**Bos taurus PSMG2 Proteasome assembly chaperone 2**

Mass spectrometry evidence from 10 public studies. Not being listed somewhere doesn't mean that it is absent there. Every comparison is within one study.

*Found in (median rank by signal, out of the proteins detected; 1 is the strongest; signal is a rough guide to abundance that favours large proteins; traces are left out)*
* myoblasts: no. 1000 of 4800 (1 study)
* sperm: no. 700 of 1700 (3 studies, 500 to 890)
* granulosa cells: no. 1600 of 4100 (1 study)
* MDBK cells (Bos taurus with Caprine alphaherpesvirus 1): no. 1400 of 3100 (1 study)
* MDBK cells: no. 1400 of 3100 (1 study)
* submandibular gland: no. 1800 of 3100 (1 study)
* arcuate nucleus: no. 2700 of 4300 (1 study)
* kidney: no. 3300 of 5200 (1 study)

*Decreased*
* primary bovine myoblast lines derived from skeletal muscle and expanded in culture | conventional differentiation medium vs undifferentiated myoblasts in myoblast medium | 2.1× (n=2)

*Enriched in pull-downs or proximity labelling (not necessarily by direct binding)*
* immunoprecipitates from bovine testis | MCP21 (anti-alpha2) pull-down vs OX8 control antibody pull-down | 70× (n=4)
* immunoprecipitates from bovine testis | anti-alpha4s pull-down vs OX8 control antibody pull-down | 15× (n=4)